Schizosaccharomyces pombe RNA-binding protein rnp24 (rnp24)

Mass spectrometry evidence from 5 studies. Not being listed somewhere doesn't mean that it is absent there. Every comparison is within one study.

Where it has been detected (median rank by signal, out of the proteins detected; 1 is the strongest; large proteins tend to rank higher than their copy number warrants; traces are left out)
- cultured cells [#1500 of 2400 (3 studies, 1100 to 1600)]

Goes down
- phosphate-free medium for 4 h vs before starvation [Schizosaccharomyces pombe whole-cell lysates]: 1.4-fold
- phosphate-free medium for 8 h vs before starvation [Schizosaccharomyces pombe whole-cell lysates]: 2-fold
- phosphate-free medium for 12 h vs before starvation [Schizosaccharomyces pombe whole-cell lysates]: 2.3-fold
- phosphate-free medium for 24 h vs before starvation [Schizosaccharomyces pombe whole-cell lysates]: 2.4-fold
- phosphate starvation for 12 h vs phosphate-replete medium [culture medium of Schizosaccharomyces pombe cells grown in defined synthetic medium for 12 h]: 1.8-fold (n=3)